**Os08g0519400, Os08g0519400 protein in Oryza sativa [Q6ZBK6]**

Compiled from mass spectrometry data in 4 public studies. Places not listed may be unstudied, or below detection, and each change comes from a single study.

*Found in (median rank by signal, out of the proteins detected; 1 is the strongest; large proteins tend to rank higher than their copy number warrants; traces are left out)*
shoot: rank 1100 of 4300 (1 study)
shoot (Oryza sativa with Rhizoctonia solani): rank 1100 of 4300 (1 study)
seedling: rank 1600 of 4200 (1 study)
leaf: rank 3400 of 8200 (2 studies, 630 to 6100)

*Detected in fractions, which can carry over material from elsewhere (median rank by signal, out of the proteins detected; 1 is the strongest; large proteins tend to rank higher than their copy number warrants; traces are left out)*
shoot, extracellular vesicles (Oryza sativa with Rhizoctonia solani): rank 450 of 3300 (1 study)
shoot, extracellular vesicles: rank 500 of 3900 (1 study)